Title: Canis lupus PDIA4, Protein disulfide-isomerase A4

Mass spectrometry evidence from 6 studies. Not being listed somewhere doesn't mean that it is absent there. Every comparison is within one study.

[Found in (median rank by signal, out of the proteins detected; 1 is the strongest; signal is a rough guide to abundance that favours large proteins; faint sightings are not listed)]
- MDCK cells (Canis lupus familiaris with Influenza A virus) [no. 110 of 1300 (1 study)]
- SI-6 cells (Canis lupus familiaris with Influenza A virus) [no. 110 of 1300 (1 study)]
- endothelial colony-forming cells [no. 340 of 7200 (1 study)]
- mammary tumor [no. 190 of 2000 (1 study)]
- bone [no. 60 of 110 (1 study)]

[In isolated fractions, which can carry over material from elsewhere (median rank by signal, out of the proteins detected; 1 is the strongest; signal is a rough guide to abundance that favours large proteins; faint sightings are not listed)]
- ileum, mucus [no. 280 of 3100 (1 study)]
- cecum, mucus [no. 260 of 2700 (1 study)]
- distal colon, mucus [no. 310 of 3600 (1 study)]
- adipose-derived mesenchymal stem cells, culture medium [no. 150 of 770 (1 study)]
- jejunum, mucus [no. 320 of 3500 (1 study)]
- duodenum, mucus [no. 320 of 3300 (1 study)]
- proximal colon, mucus [no. 310 of 3200 (1 study)]